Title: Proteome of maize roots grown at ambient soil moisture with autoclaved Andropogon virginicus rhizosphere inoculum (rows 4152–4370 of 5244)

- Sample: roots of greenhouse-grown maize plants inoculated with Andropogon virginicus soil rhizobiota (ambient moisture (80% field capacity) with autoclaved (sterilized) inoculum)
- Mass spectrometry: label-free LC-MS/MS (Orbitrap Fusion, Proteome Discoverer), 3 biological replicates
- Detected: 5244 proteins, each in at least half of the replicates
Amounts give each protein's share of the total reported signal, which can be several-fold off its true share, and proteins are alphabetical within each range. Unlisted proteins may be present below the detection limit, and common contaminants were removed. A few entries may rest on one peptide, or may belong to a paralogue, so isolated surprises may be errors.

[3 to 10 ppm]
id,accession,protein
A0A1X7YH69,A0A1X7YH69,submitted name: Uncharacterized protein
A0A1X7YHB7,A0A1X7YHB7,Transcription initiation factor IIF subunit beta
A0A1X7YHF6,A0A1X7YHF6,submitted name: Uncharacterized protein
A0A1X7YHM1,A0A1X7YHM1,LRRNT_2 domain-containing protein
A0A317YAA9,A0A317YAA9,submitted name: ADP-ribosylation factor
A0A317YB18,A0A317YB18,submitted name: Desumoylating isopeptidase 2
A0A317YJ86,A0A317YJ86,submitted name: LIM domain-containing protein WLIM2a
A0A3L6DNA7,A0A3L6DNA7,submitted name: Uncharacterized protein
A0A3L6E0P1,A0A3L6E0P1,"submitted name: DNA-damage-repair/toleration protein DRT111, chloroplastic"
A0A3L6EH20,A0A3L6EH20,submitted name: Upstream activation factor subunit spp27
A0A3L6EMU5,A0A3L6EMU5,Transmembrane 9 superfamily member
A0A3L6EQ71,A0A3L6EQ71,submitted name: U4/U6.U5 tri-snRNP-associated protein 2
A0A3L6FQK3,A0A3L6FQK3,LEA_2 domain-containing protein
A0A3L6FUL1,A0A3L6FUL1,submitted name: (+)-neomenthol dehydrogenase
ACA9_0,A0A3L6F3H8,Calcium-transporting ATPase
AIR12_2,A0A3L6EZL2,submitted name: Auxin-induced in root cultures protein 12
alaXL,A0A3L6DLS8,submitted name: Alanyl-tRNA editing protein AlaX-L
At1g09390_2,A0A3L6FLW8,submitted name: GDSL esterase/lipase
At1g19525,A0A3L6ESP0,submitted name: Pentatricopeptide repeat-containing protein
At1g35710_2,A0A317Y5L6,submitted name: Putative leucine-rich repeat receptor-like protein kinase
At5g14170_1,A0A3L6G0M9,submitted name: SWI/SNF complex component SNF12
ATB_1,A0A317YFB3,submitted name: F-box protein At-B
B4F7T7,B4F7T7,Exostosin domain-containing protein
B4F9U7,B4F9U7,Uncharacterized protein
B4FD32,B4FD32,Branched-chain-amino-acid aminotransferase
B4FF19,B4FF19,EF-hand domain-containing protein
B4FN79,B4FN79,"Alpha-1,3-mannosyl-glycoprotein 2-beta-N-acetylglucosaminyltransferase"
B4FSS7,B4FSS7,Uridine kinase
B4FSW4,B4FSW4,Zinc finger CCCH domain-containing protein 40
B4FXU0,B4FXU0,Protein kinase domain-containing protein
B6SHU1,B6SHU1,submitted name: Vacuolar protein sorting protein 25
B6SPS6,B6SPS6,submitted name: MKK4-putative MAPKK
B6SRD4,B6SRD4,submitted name: Oxygen-evolving enhancer protein 3-1
B6SS20,B6SS20,submitted name: Phototropin-1
B6SX20,B6SX20,submitted name: Thioredoxin H-type 5
B6T2R6,B6T2R6,submitted name: Thioesterase family protein
B6T7U3,B6T7U3,Uncharacterized enzyme involved in pigment biosynthesis
B6TF86,B6TF86,submitted name: Hydroxyacylglutathione hydrolase 3
B6TGH7,B6TGH7,submitted name: Transmembrane BAX inhibitor motif-containing protein 4
B6TIS1,B6TIS1,submitted name: SnRK1-interacting protein 1
B6TLG0,B6TLG0,Uncharacterized protein
B6TMT2,B6TMT2,Glycylpeptide N-tetradecanoyltransferase
B6TMV9,B6TMV9,submitted name: Cysteine protease 1
B6TNG9,B6TNG9,N-acyl-L-amino-acid amidohydrolase
B6TW73,B6TW73,diacylglycerol kinase
B6TXQ5,B6TXQ5,submitted name: Cytochrome b5
B6TYJ1,B6TYJ1,Pantoate--beta-alanine ligase
B6U003,B6U003,Gnk2-homologous domain-containing protein
B6U2C0,B6U2C0,submitted name: SNARE-interacting protein KEULE
B6U5L0,B6U5L0,Nuclear protein
B6U5U1,B6U5U1,submitted name: USP family protein
B6U632,B6U632,submitted name: Ras-related protein Rab11B
B6U8D6,B6U8D6,Multifunctional methyltransferase subunit TRM112-like protein
B7ZZX8,B7ZZX8,Tetratricopeptide repeat (TPR)-like superfamily protein
B8A036,B8A036,UDPGT domain-containing protein
C0P4N9,C0P4N9,Glycosyltransferase
C0PH51,C0PH51,UBX domain-containing protein
C4J5P6,C4J5P6,Cytochrome P450 98A1
C4JAI0,C4JAI0,Reticulon-like protein
CAD1_0,A0A3L6FTJ6,submitted name: Putative cinnamyl alcohol dehydrogenase 1
CCR1_4,A0A3L6DDJ1,submitted name: Cinnamoyl-CoA reductase 1
CLPR1,A0A3L6EC09,ATP-dependent Clp protease proteolytic subunit
COQ6,A0A1D6GDN3,"Ubiquinone biosynthesis monooxygenase COQ6, mitochondrial"
CPRD49_1,A0A3L6FZ90,submitted name: GDSL esterase/lipase CPRD49
CYP74A1_1,A0A317Y5D7,"submitted name: Allene oxide synthase 1, chloroplastic"
eIF4E1,O81481,Eukaryotic translation initiation factor 4E-1
ERF1-3_0,A0A3L6DWR0,submitted name: Eukaryotic peptide chain release factor subunit 1-3
GC5_1,A0A3L6EG65,submitted name: Golgin candidate 5
hbdA,A0A3L6DK62,submitted name: 3-hydroxybutyryl-CoA dehydrogenase
HLP_1,A0A3L6DJ32,"submitted name: 50S ribosomal protein HLP, mitochondrial"
HSP17.9A_0,A0A3L6DEF1,submitted name: Class I heat shock protein
LOC100192813,B4FCQ9,submitted name: Ubiquitin-conjugating enzyme E2 30
LOC100193051,A0A1D6L0I4,"Adenylosuccinate synthetase, chloroplastic"
LOC100193141,B4FDY7,Eukaryotic translation initiation factor 3 subunit E
LOC100193236,A0A1D6L9S6,NEDD8-activating enzyme E1 regulatory subunit
LOC100193335,B4FEN1,submitted name: Ras-related protein RABA2a
LOC100193618,B4FFP8,submitted name: Remorin family protein
LOC100216706,B6U9F2,submitted name: MOB kinase activator-like 1B
LOC100216864,B4FK34,submitted name: Cobalamin biosynthesis CobW-like protein
LOC100216977,B4FKS6,Vacuolar protein sorting-associated protein
LOC100273302,A0A1D6E9M8,Glutamate decarboxylase
LOC100273589,B4FWF9,submitted name: Cytochrome P450 84A1
LOC100274434,B4F855,submitted name: Tetratricopeptide repeat (TPR)-like superfamily protein
LOC100275589,C0P8H3,Uncharacterized protein
LOC100276143,B4FT56,submitted name: Protein CHAPERONE-LIKE PROTEIN OF POR1 chloroplastic
LOC100276245,C0HHA6,Peroxidase
LOC100277374,A0A1D6MY87,DUF538 family protein
LOC100277908,B4FSP6,Uncharacterized protein
LOC100278261,A0A1D6G4L6,submitted name: Protein OSB2 chloroplastic
LOC100278967,A0A1D6K9H8,NERD domain-containing protein
LOC100279205,A0A1D6QM75,submitted name: Tyrosine aminotransferase
LOC100279582,B7ZYW2,submitted name: Putative clathrin assembly protein
LOC100280209,A0A1D6ND62,Phenylalanyl-tRNA synthetase
LOC100280352,B8A3C8,submitted name: Transducin/WD40 repeat-like superfamily protein
LOC100280755,C0P766,submitted name: Survival protein SurE-like phosphatase/nucleotidase
LOC100280833,B6SMZ1,submitted name: Thioredoxin H-type
LOC100281546,B6SWE6,submitted name: AMP-binding protein
LOC100282456,B6T7L5,submitted name: THAP domain-containing protein 4
LOC100282795,B6SI96,Ubiquitin carboxyl-terminal hydrolase
LOC100282867,B6TC68,submitted name: Peroxisomal biogenesis factor 19
LOC100283047,C0PAS2,UMP-CMP kinase
LOC100283232,C0P624,(3R)-hydroxymyristoyl-[acyl-carrier-protein] dehydratase
LOC100283250,B4G1F6,Methionine aminopeptidase
LOC100283658,B4FN92,submitted name: KH domain-containing protein SPIN1
LOC100283792,B6TLX0,submitted name: NADH-ubiquinone oxidoreductase 10.5 kDa subunit
LOC100283953,B6TNG3,E2 ubiquitin-conjugating enzyme
LOC100284131,B6TQB3,submitted name: Ran-binding protein 1
LOC100284212,C4J0R0,submitted name: Bet1-like SNARE 1-1
LOC100285054,B6U0C6,submitted name: BET1
LOC100285555,A0A1D6JL63,submitted name: Protein kinase superfamily protein
LOC100285658,B4G0G9,submitted name: Nitrate-induced NOI protein
LOC100286049,K7UZL9,submitted name: Zinc finger C-x8-C-x5-C-x3-H type family protein
LOC100286131,B6UES0,submitted name: Charged multivesicular body protein 4b
LOC100286339,B6UI47,Sm-like protein LSM2
LOC100304041,B4FUJ7,submitted name: Thioesterase superfamily member 2
LOC100382336,C0HDV5,submitted name: Essential protein Yae1 N-terminal
LOC100382407,A0A1D6EZI9,submitted name: Bet1-like protein
LOC100383411,A0A1D6KZT2,Plasma membrane ATPase
LOC100383860,A0A1D6JJK6,Plasma membrane ATPase
LOC100384196,A0A1D6PVQ2,submitted name: Cullin-3B
LOC100384409,A0A096RF35,submitted name: Mitochondrial 28S ribosomal protein S29-related
LOC100501635,C4J4T0,Serine/threonine protein phosphatase 2A regulatory subunit
LOC100501776,C4J5U7,Protein kinase domain-containing protein
LOC103629647,A0A1D6LPW0,submitted name: Twinkle homolog protein chloroplastic/mitochondrial
LOC103646582,A0A1D6ECT3,submitted name: Splicing factor-related
LOC103647435,A0A077D360,Cellulose synthase
LOC107648855,A0A1D6F9C2,submitted name: Oxygen-evolving enhancer protein 2-1 chloroplastic
LOC111274022,A0A1D6HSQ4,submitted name: Putative carboxylesterase 15
LOC118474820,A0A1X7YHG9,"ATP synthase subunit alpha, chloroplastic"
LOC606464,A0A1D6LY56,submitted name: Alkaline alpha galactosidase 2
MSRA2,A0A0D5BX12,Protein-methionine-S-oxide reductase
MUB3_2,A0A3L6ET30,Membrane-anchored ubiquitin-fold protein
NPF5.6_1,A0A317Y747,submitted name: Protein NRT1/ PTR FAMILY 5.6
Os04g0117600,A0A3L6GF93,tRNA-dihydrouridine(47) synthase
Os06g0107700_1,A0A3L6DQZ9,Ferredoxin--NADP(+) reductase
Osgep_3,A0A3L6EJ66,Probable tRNA N6-adenosine threonylcarbamoyltransferase
PAP13_0,A0A3L6FRZ5,"submitted name: Putative plastid-lipid-associated protein 13, chloroplastic"
PAP2_5,A0A3L6G7E0,"submitted name: Putative plastid-lipid-associated protein 2, chloroplastic"
PDX2,A0A3L6F6D9,Glutaminase
PH1_1,A0A3L6FNT2,submitted name: Pleckstrin y domain-containing protein 1
PHOS32_2,A0A3L6EZI6,submitted name: Universal stress protein PHOS32
PME31,A0A317YA46,Pectinesterase
psbA,A0A172FJC3,Photosystem II protein D1
psbB,P05641,Photosystem II CP47 reaction center protein
PTP1_0,A0A3L6FBT6,submitted name: Protein-tyrosine-phosphatase PTP1
Q3HUP7,Q3HUP7,submitted name: Putative stearoyl-acyl-carrier protein desaturase
Q5EBY7,Q5EBY7,submitted name: Heat shock protein 70
Q94G04,Q94G04,"3'(2'),5'-bisphosphate nucleotidase"
RBPMS2,A0A3L6E9V2,submitted name: RNA-binding protein with multiple splicing 2
RCF3_0,A0A3L6DRZ6,submitted name: RNA-binding KH domain-containing protein RCF3
RPL19B_0,A0A3L6DE51,Ribosomal protein L19
SPCC1223.01_3,A0A317YIH1,RING-type E3 ubiquitin transferase
TIM23-2_0,A0A317YA23,submitted name: Mitochondrial import inner membrane translocase subunit TIM23-2
Tom1l2_8,A0A3L6EB73,submitted name: TOM1-like protein 2
TPS11,Q1EG72,(S)-beta-macrocarpene synthase
UGPA_5,A0A3L6FKR8,Glucose-1-phosphate adenylyltransferase
XTH8_3,A0A3L6GDI3,Xyloglucan endotransglucosylase/hydrolase
ZCN6,A8WER8,submitted name: ZCN6
ZEAMMB73_Zm00001d002428,C4J7E9,submitted name: EF hand family protein
ZEAMMB73_Zm00001d002560,A0A1D6E1X6,submitted name: Enhancer of mRNA-decapping protein 4
ZEAMMB73_Zm00001d002615,C0PEW9,submitted name: Pleckstrin homology (PH) domain superfamily protein
ZEAMMB73_Zm00001d005035,C4J056,submitted name: Ethanolamine-phosphate cytidylyltransferase
ZEAMMB73_Zm00001d005306,A0A1D6ELQ4,submitted name: Dynamin-related protein 1E
ZEAMMB73_Zm00001d005461,A0A1D6EN44,submitted name: Protein transport protein SEC13 homolog B
ZEAMMB73_Zm00001d006422,A0A1D6EW35,submitted name: Peptide-N(4)-(N-acetyl-beta-glucosaminyl)asparagine amidase
ZEAMMB73_Zm00001d007202,A0A1D6F4S2,"Lon protease homolog, mitochondrial"
ZEAMMB73_Zm00001d007435,A0A1D6F6G2,CHZ domain-containing protein
ZEAMMB73_Zm00001d007951,B4FFS6,submitted name: Casein kinase II subunit alpha
ZEAMMB73_Zm00001d008320,K7UP69,submitted name: Phosphoadenosine phosphosulfate (PAPS) reductase family protein
ZEAMMB73_Zm00001d008656,A0A1D6FEM3,submitted name: Transcription initiation factor TFIID subunit 15b
ZEAMMB73_Zm00001d008752,A0A1D6FF74,submitted name: Calcium-dependent lipid-binding (CaLB domain) family protein
ZEAMMB73_Zm00001d009566,A0A1D6FK96,submitted name: Fasciclin-like arabinogalactan protein 6
ZEAMMB73_Zm00001d009686,A0A1D6FL64,submitted name: Carbohydrate-binding X8 domain superfamily protein
ZEAMMB73_Zm00001d012217,A0A1D6G7I5,submitted name: DUF679 domain membrane protein 2
ZEAMMB73_Zm00001d013609,A0A1D6GKY6,Trafficking protein particle complex subunit
ZEAMMB73_Zm00001d015331,A0A1D6H1D8,submitted name: Early nodulin-like protein 9
ZEAMMB73_Zm00001d016452,A0A1D6H7U5,DUF7906 domain-containing protein
ZEAMMB73_Zm00001d016803,A0A1D6HAE4,submitted name: RNA polymerase II transcriptional coactivator KIWI
ZEAMMB73_Zm00001d019486,A0A1D6HXQ3,submitted name: 40S ribosomal protein S4-3
ZEAMMB73_Zm00001d021467,A0A1D6IBA7,Protein SCAI
ZEAMMB73_Zm00001d024414,A0A1D6IZ49,submitted name: Seed maturation protein
ZEAMMB73_Zm00001d025940,A0A1D6JB02,Uncharacterized protein
ZEAMMB73_Zm00001d026426,A0A1D6JFK9,submitted name: ABC transporter B family member 19
ZEAMMB73_Zm00001d027278,A0A1D6JJP2,submitted name: Transcription regulator
ZEAMMB73_Zm00001d027503,A0A1D6JML2,submitted name: Calcium-binding EF hand family protein
ZEAMMB73_Zm00001d031163,B4FW29,submitted name: Haloacid dehalogenase-like hydrolase (HAD) superfamily protein
ZEAMMB73_Zm00001d032170,A0A1D6KNX8,PH domain-containing protein
ZEAMMB73_Zm00001d033160,B6TIY2,submitted name: Transposon protein
ZEAMMB73_Zm00001d033704,A0A1D6L1P0,submitted name: DEAD-box ATP-dependent RNA helicase 21
ZEAMMB73_Zm00001d033850,A0A1D6L2U9,submitted name: Alpha tubulin1
ZEAMMB73_Zm00001d034581,A0A1D6L8Y1,Uncharacterized protein
ZEAMMB73_Zm00001d036608,A0A1D6LPQ5,submitted name: Glycosyl hydrolase family 31 protein
ZEAMMB73_Zm00001d037413,A0A1D6LXR0,submitted name: 65-kDa microtubule-associated protein 1
ZEAMMB73_Zm00001d039517,A0A1D6MHU1,submitted name: Clavaminate synthase-like protein
ZEAMMB73_Zm00001d039747,A0A1D6MKY7,submitted name: Transcription initiation factor TFIID subunit 15b
ZEAMMB73_Zm00001d039881,A0A1D6MLK0,S-adenosyl-L-methionine-dependent methyltransferase superfamily protein
ZEAMMB73_Zm00001d041773,A0A1D6MY34,submitted name: Leucine-rich repeat protein kinase family protein
ZEAMMB73_Zm00001d043459,A0A1D6NC61,submitted name: MAP kinase kinase kinase47
ZEAMMB73_Zm00001d043578,A0A1D6NDE1,HVA22-like protein
ZEAMMB73_Zm00001d044224,A0A1D6NJT2,Cysteine sulfinate desulfinase/cysteine desulfurase and related enzymes
ZEAMMB73_Zm00001d046905,A0A1D6P5E8,submitted name: Villin-4
ZEAMMB73_Zm00001d049948,A0A1D6PYZ2,submitted name: Uridine nucleosidase 1
ZEAMMB73_Zm00001d051183,K7UX81,submitted name: Regulator of nonsense transcripts UPF2
ZEAMMB73_Zm00001d052387,A0A1D6QGU3,Uncharacterized protein
ZEAMMB73_Zm00001d053565,A0A1D6QQ90,Serine/threonine-protein phosphatase 2A 55 kDa regulatory subunit B
ZEAMMB73_Zm00001d053727,A0A1D6QRV4,H(+)-exporting diphosphatase
Zm00014a_001835,A0A3L6DDE6,submitted name: ER membrane protein complex subunit 7
Zm00014a_005119,A0A3L6FZ28,26S proteasome non-ATPase regulatory subunit 1 homolog
Zm00014a_005186,A0A3L6G2Y5,Seed specific protein Bn15D1B
Zm00014a_007946,A0A3L6DGB4,"submitted name: Adenine nucleotide transporter BT1, chloroplastic/amyloplastic/mitochondrial"
Zm00014a_008087,A0A3L6FUL4,submitted name: DEAD-box ATP-dependent RNA helicase 37
Zm00014a_008862,A0A317YBY5,Methyltransferase
Zm00014a_009291,A0A3L6EUL2,submitted name: Polyadenylate-binding protein-interacting protein 4
Zm00014a_014670,A0A3L6FT41,"Chlorophyll a-b binding protein, chloroplastic"
Zm00014a_021419,A0A317YDB1,Uncharacterized protein
Zm00014a_023326,A0A3L6DJ64,submitted name: Peroxisomal adenine nucleotide carrier 1
Zm00014a_031965,A0A3L6FN82,Hydrolase_4 domain-containing protein
Zm00014a_033681,A0A3L6FX88,submitted name: Protein FLX-like 3
Zm00014a_034965,A0A3L6DQ74,SHSP domain-containing protein